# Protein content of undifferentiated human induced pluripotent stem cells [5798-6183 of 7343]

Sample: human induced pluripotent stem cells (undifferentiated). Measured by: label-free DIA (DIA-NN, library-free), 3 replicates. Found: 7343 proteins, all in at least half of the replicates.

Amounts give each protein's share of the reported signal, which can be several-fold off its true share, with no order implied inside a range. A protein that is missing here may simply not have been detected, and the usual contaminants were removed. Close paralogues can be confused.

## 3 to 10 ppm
• AADAT
• ABCB8
• ACSM3
• ACVR1
• ACVR2B
• ADAM22
• ADAM9
• ADH7
• AEN
• AGAP1
• AK6
• ALDH1A2
• ALKBH1
• ALPK3
• AMBRA1
• AMZ2
• ANKRD11
• AP1S3
• AP4M1
• APH1A
• ARHGAP18
• ARHGEF9
• ARL6
• ARNT
• ARPP19
• ARRDC1
• ASAP3
• ASNSD1
• ASXL2
• ATF7
• ATG4C
• ATP11B
• ATP2B2
• B3GALNT2
• B3GLCT
• BACH1
• BAG4
• BBX
• BICD1
• BICD2
• BIRC2
• BMP2K
• BPGM
• BTBD17
• C16orf87
• C2CD4C
• C5orf24
• C6orf132
• CA2
• CALCOCO2
• CAMSAP1
• CAMSAP2
• CASC3
• CAST
• CBLC
• CCDC106
• CCDC43
• CCNC
• CCNT1/CCNT2
• CD46
• CDK8
• CENPM
• CEP350
• CFAP410
• CHFR
• CHM
• CHST4
• CIBAR1
• CIC
• CIR1
• CIZ1
• CLCC1
• CLMN
• CNKSR2
• COA3
• COCH
• COL26A1
• COQ7
• COX18
• CPZ
• CRTC2
• CSNK1G1
• CSNK1G3
• CYP2U1
• DALRD3
• DCAF15
• DCTPP1
• DCUN1D3
• DCX
• DDA1
• DDX11
• DENND5B
• DEPDC5
• DIS3L
• DNAAF2
• DPH7
• DPP10
• DTNBP1
• E2F4
• EEIG2
• EFNA5
• EFNB2
• EGFR
• EIF2S3B
• ELMO3
• EML2
• ENDOD1
• ENGASE
• ERCC5
• ERVK-7/ERVK-19
• EXOC6
• FABP6
• FADS3
• FAM136A
• FAM200C
• FAM210B
• FARP2
• FBXL15
• FBXO3
• FBXO46
• FIRRM
• FLCN
• FNBP1
• FOXA3
• FOXD3
• FOXH1
• FOXI3
• FOXP1
• FSAF1
• FSBP
• FUT8
• GDAP1L1
• GGA1
• GGA3
• GIMAP8
• GLRX5
• GMCL1
• GNG5
• GPSM1
• GRN
• GSTM3
• GSTM4
• GSTT1
• GTF3C6
• GTPBP3
• HAL
• HDAC7
• HELZ2
• HLA-B
• HOMER2
• HOOK3
• HPN
• HSPA12A
• HSPBAP1
• HUS1
• IP6K1
• IREB2
• IRF2
• ITGB4
• ITPKB/ITPKC
• ITPRID2
• JAK1
• JRKL
• JUND
• KANK2
• KANSL2
• KATNAL1
• KCNAB2
• KCTD9
• KIAA0930
• KIAA1549
• KLC2
• KMT5C
• KPTN
• KSR1
• LAGE3
• LIG4
• LPIN2
• LRCH1
• LYRM4
• MACC1
• MAFF
• MAP7D2
• MARK1
• MCM8
• MEX3C
• MGST2
• Mgu
• MID1
• MIGA2
• MND1
• MOB2
• MOB3A
• MOXD1
• MPZL1
• MRPL54
• MTBP
• MTCL2
• MX2
• MYO5B
• N4BP1
• NCS1
• NDOR1
• NDST1
• NEIL2
• NELL2
• NGFR
• NOTCH1
• NR1H2
• NR2C2
• NSMAF
• NT5C3B
• NUFIP1
• OTUD7B
• OVCA2
• OXR1
• PAN2
• PARP16
• PARVA
• PCBD1
• PCNT
• PCYT1A
• PDP2
• PDPN
• PEX12
• PEX16
• PGPEP1
• PHF20L1
• PHLPP1
• PIK3R1
• PJA2/PJA1
• PKNOX1
• PKP3
• PLA2G4A
• PLEKHO1
• PLXND1
• PNPLA2
• PNPLA8
• PPP1R13L
• PPP1R35
• PPP2R2B
• PPP2R3C
• PRAG1
• PRDM5
• PRELID1
• PRKCH
• PRKCQ
• PSEN1
• PSMC3IP
• PTRHD1
• PUS7L
• PVR
• PWWP3A
• PXK
• PYGO2
• PYROXD1
• R3HCC1
• RABGAP1L
• RAD54L
• RAPGEF1
• RB1CC1
• RBAK
• RC3H1
• RCCD1
• RELA
• RELB
• RGS12
• RHBDD3
• RHBDF2
• RHOF
• RIMKLB
• RMC1
• RRN3
• S100A7L2
• SCAMP4
• SCYL3
• SEC22A
• SEPTIN4
• SESN3
• SESTD1
• SETD5
• SETD6
• SGO2
• SGPP1
• SGTB
• SH3D19
• SHCBP1
• SIPA1
• SIX3/SIX6
• SIX6
• SKI
• SLC16A10
• SLC20A2
• SLC25A20
• SLC25A46
• SLC29A2
• SLC35C1
• SLC38A10
• SLC39A9
• SLC45A4
• SLC7A6
• SLC7A6OS
• SLIT2
• SLX4
• SMAD1
• SMG7
• SMPD2
• SNX14
• SOD3
• SPATA33
• SPR
• SSH3
• STAM2
• STARD10
• STX10
• SYN2
• TACC1
• TADA1
• TBC1D10B
• TBC1D16
• TBC1D22A
• TBC1D22B
• TBC1D2B
• TBC1D8
• TCF12
• TECPR1
• TGFBI
• THAP1
• THBS2
• THG1L
• THUMPD2
• TMCO6
• TMEM120A
• TMEM126B
• TMEM129
• TMEM231
• TMEM39A
• TMOD1
• TNK1
• TNS3
• TOMM40L
• TOR1AIP2
• TPCN1
• TRAF7
• TRAPPC6A
• TRAPPC9
• TRDMT1
• TRIM46
• TRIM5
• TRIML2
• TSEN15
• TTC19
• TTC33
• TTC9C
• TTPAL
• TUT7
• TYW3
• UBE2F
• UBTD2/UBTD1
• USP40
• USP42
• VAV3
• VEZT
• VPS13B
• VSIG10
• VWDE
• WASH3P/WASH2P
• XYLT1
• YPEL5
• ZBTB44
• ZBTB9
• ZDHHC21
• ZFP42
• ZFP62
• ZFY/ZFX
• ZGPAT
• ZNF134
• ZNF3
• ZNF362
• ZNF445
• ZNF627
• ZNF791
• ZNHIT3
• ZNHIT6
• ZNRD2
• ZSWIM8